LYS2 (Alpha-aminoadipate reductase) in Candida albicans

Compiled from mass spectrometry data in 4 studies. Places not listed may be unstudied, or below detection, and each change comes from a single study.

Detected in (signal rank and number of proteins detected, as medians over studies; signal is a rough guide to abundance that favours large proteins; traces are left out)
- cultured cells; #510 of 3600 (3 studies, 260 to 840)
- bone marrow-derived macrophages (Mus musculus with Candida albicans); #1900 of 9300 (1 study)

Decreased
- Candida albicans SC5314 cells; Spider medium vs YNB minimal medium: 2.5-fold (n=4)
- Candida albicans cells; gid5 deletion vs wild type: 2-fold (n=3)
- Candida albicans cells; gid4 deletion vs wild type, before copper stress: 1.6-fold (n=3)
- Candida albicans cells; gid4 deletion vs wild type, 15 min copper stress: 1.6-fold (n=3)